Title: Candida albicans MXR1 (peptide-methionine (S)-S-oxide reductase) [Q5AD39]

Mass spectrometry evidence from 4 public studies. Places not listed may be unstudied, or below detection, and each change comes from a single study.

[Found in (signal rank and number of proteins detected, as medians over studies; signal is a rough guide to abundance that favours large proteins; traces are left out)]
  cultured cells — no. 690 of 3600 (3 studies, 550 to 1800)
  bone marrow-derived macrophages (Mus musculus with Candida albicans) — no. 4000 of 9300 (1 study)

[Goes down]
  Spider medium vs YNB minimal medium — Candida albicans SC5314 cells — 2x (n=4)